== FAP208 (Ankyrin Repeat Flagellar Associated Protein 208___(1 of 1) K13118 - protein DGCR14 (DGCR14)), Chlamydomonas reinhardtii ==

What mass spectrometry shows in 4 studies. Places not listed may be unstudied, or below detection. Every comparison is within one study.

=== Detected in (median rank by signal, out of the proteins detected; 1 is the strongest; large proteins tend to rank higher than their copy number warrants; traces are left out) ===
cultured cells [rank 1600 of 3200 (2 studies, 1500 to 1700)]

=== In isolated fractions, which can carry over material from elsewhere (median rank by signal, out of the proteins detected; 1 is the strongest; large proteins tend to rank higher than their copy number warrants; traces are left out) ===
flagella, membrane and matrix [rank 32 of 560 (1 study)]
cilia [rank 170 of 940 (1 study)]